Arabidopsis thaliana MED25 – Mediator of RNA polymerase II transcription subunit 25

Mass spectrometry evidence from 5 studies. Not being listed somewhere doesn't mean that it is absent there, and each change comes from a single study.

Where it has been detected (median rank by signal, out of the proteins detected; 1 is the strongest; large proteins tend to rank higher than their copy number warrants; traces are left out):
root  no. 3100 of 7100 (2 studies, 2900 to 3200)

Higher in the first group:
nitrogen starvation vs control with nitrogen, in atg8 nine-gene mutant — Arabidopsis thaliana plants — 1.5× (n=4)

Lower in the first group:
lon1-1 mutant vs wild type Col-0 — 8-day-old dark-grown seedlings of Arabidopsis thaliana — 2× (n=3)

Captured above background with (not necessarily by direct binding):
AHA-labelled click enrichment vs no-AHA control — click-enriched newly synthesized proteins from Arabidopsis thaliana seedlings — 2.4× (n=4)